Title: Arabidopsis thaliana Cystine lyase CORI3 (CORI3)

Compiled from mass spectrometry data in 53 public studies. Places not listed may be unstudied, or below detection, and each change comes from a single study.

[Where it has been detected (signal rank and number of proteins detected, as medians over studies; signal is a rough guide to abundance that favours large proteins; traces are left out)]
• leaf epidermis: #13 of 3700 (1 study)
• leaf epidermis (Arabidopsis thaliana with Fusarium graminearum): #14 of 3600 (1 study)
• leaf: #190 of 2300 (14 studies, middle half 89 to 450)
• whole plant: #280 of 4600 (5 studies, 75 to 2600)
• rosette: #490 of 2500 (5 studies, 380 to 2100)
• seedling: #620 of 3800 (13 studies, middle half 540 to 810)
• shoot: #920 of 4400 (5 studies, 280 to 1600)
• seedling (Arabidopsis thaliana with Actinacidiphila cocklensis): #1000 of 2400 (1 study)
• seedling (Arabidopsis thaliana with Actinacidiphila bryophytorum): #1100 of 2400 (1 study)
• seed: #2800 of 7800 (1 study)

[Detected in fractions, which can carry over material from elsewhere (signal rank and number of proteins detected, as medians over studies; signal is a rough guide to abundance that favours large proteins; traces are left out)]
• leaf apoplast, apoplastic fluid: #57 of 1800 (1 study)
• leaf apoplast, apoplastic fluid (Arabidopsis thaliana with Albugo laibachii): #75 of 2000 (1 study)
• leaf apoplast, apoplastic fluid (Arabidopsis thaliana with Albugo candida): #120 of 2000 (1 study)
• leaf, apoplastic fluid: #110 of 1300 (1 study)
• leaf, soluble fraction: #220 of 2000 (2 studies, 29 to 400)
• leaf, ammonium sulfate fraction: #250 of 1300 (1 study)
• leaf, membranes: #320 of 2000 (2 studies, 160 to 470)
• chloroplasts: #1100 of 3700 (1 study)

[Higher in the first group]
• jasmonic acid vs control medium — chromatin-enriched fraction of 5-day-old etiolated Arabidopsis thaliana Col-0 seedling shoots — quantified only in WT JA (n=2)
• low phosphate with jasmonic acid vs control medium — chromatin-enriched fraction of 5-day-old etiolated Arabidopsis thaliana Col-0 seedling shoots — quantified only in WT low Pi+JA (n=3)
• jasmonic acid vs control medium — chromatin-enriched fraction of 5-day-old etiolated Arabidopsis thaliana al6 mutant seedling shoots — quantified only in al6 JA (n=3)
• cold (5 °C, 7 days) in the dark vs 20 °C at standard light, both with dexamethasone — leaves of hydroponically grown Arabidopsis thaliana plants carrying dexamethasone-inducible Agrobacterium ipt (DEX:IPT) — 2.2×
• Cvi-0 vs Col-0, imbibed seeds, monosomal fraction — seeds of Arabidopsis thaliana accession Cvi-0 vs seeds of Arabidopsis thaliana accession Col-0 — 1.9× (n=3)
• 150 mM NaCl for 2 days vs untreated, in Col-0 — seedlings of Arabidopsis thaliana Col-0 — 8.1× (n=3)
• 150 mM NaCl for 2 days vs untreated, in bes1-D — seedlings of Arabidopsis thaliana bes1-D mutant — 17× (n=3)
• snap33-1 mutant vs wild type — 12-day-old Arabidopsis thaliana seedlings — 5.8× (n=3)
• nitrogen starvation vs control with nitrogen — Arabidopsis thaliana Col-0 plants — 5.7× (n=4)
• nitrogen starvation vs control with nitrogen, in atg5 knockout — Arabidopsis thaliana plants — 3.4× (n=4)
• nitrogen starvation vs control with nitrogen, in atg7 knockout — Arabidopsis thaliana plants — 2.1× (n=4)
• nitrogen starvation vs control with nitrogen, in atg8 nine-gene mutant — Arabidopsis thaliana plants — 2.4× (n=4)

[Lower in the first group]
• cold (5 °C, 7 days) at low light vs 20 °C at standard light, both with dexamethasone — leaves of hydroponically grown Arabidopsis thaliana plants carrying dexamethasone-inducible Agrobacterium ipt (DEX:IPT) — 1.9×
• amiNAA10 knockdown vs wild type — leaves of Arabidopsis thaliana — 13× (n=3)
• pNHP1 line vs wild type — leaves of 28-day-old Arabidopsis thaliana plants — 7.7× (n=3)
• pNHP2 line vs wild type — leaves of 28-day-old Arabidopsis thaliana plants — 8.2× (n=3)
• rve4/6/8 mutant vs wild type, both at ZT0 — rosettes of Arabidopsis thaliana plants — 2.3× (n=3)
• imbibed (48 h) vs after-ripened seeds, monosomal fraction — seeds of Arabidopsis thaliana accession Cvi-0 — 3.3× (n=3)

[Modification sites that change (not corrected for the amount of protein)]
• K124 ubiquitination (K-ε-GG) (Q9SUR6): dexamethasone (10 µM, 6 h, VND7 induction) vs mock, in VND7-VP16-GR line — 10-day-old Arabidopsis thaliana seedlings — 2.9× lower (n=4)
• K5 ubiquitination (K-ε-GG) (Q9SUR6): dexamethasone (10 µM, 6 h, VND7 induction) vs mock, in VND7-VP16-GR line — 10-day-old Arabidopsis thaliana seedlings — 3.9× lower (n=4)